## Pseudomonas aeruginosa argG – Argininosuccinate synthase

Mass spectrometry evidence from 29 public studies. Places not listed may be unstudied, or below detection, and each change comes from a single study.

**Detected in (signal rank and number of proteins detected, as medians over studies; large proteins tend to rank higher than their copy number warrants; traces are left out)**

  cultured cells (Pseudomonas aeruginosa with Pseudomonas phage phiKZ) [#170 of 3000 (2 studies, 120 to 210)]
  cultured cells (Pseudomonas aeruginosa with Pseudomonas phage WCHPA-P1) [#280 of 3400 (1 study)]
  intracellular in epithelial cells (Pseudomonas aeruginosa with Homo sapiens) [#360 of 4200 (1 study)]
  cultured cells [#320 of 2500 (22 studies, middle half 220 to 420)]

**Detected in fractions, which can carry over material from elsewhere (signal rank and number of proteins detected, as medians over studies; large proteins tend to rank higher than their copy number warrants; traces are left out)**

  cultured cells, cell surface [#120 of 930 (1 study)]
  cultured cells, soluble fraction [#200 of 2200 (1 study)]
  cultured cells, extracellular vesicles [#350 of 1800 (1 study)]
  cultured cells, membranes [#530 of 3600 (1 study)]

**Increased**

  nutrient-replete growth vs 48 h nitrogen starvation — Pseudomonas aeruginosa UCBPP-PA14 cells in MOPS minimal medium — 3.9-fold (n=4)

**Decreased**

  carbenicillin (4 h) vs untreated 4 h control — Pseudomonas aeruginosa clinical isolate LESB58 grown in cation-adjusted Mueller-Hinton broth — 1.5-fold (n=4)
  6 h vs 1 h of growth — Pseudomonas aeruginosa PA14 liquid cultures — 1.6-fold (n=4)
  10 h vs 1 h of growth — Pseudomonas aeruginosa PA14 liquid cultures — 1.5-fold (n=4)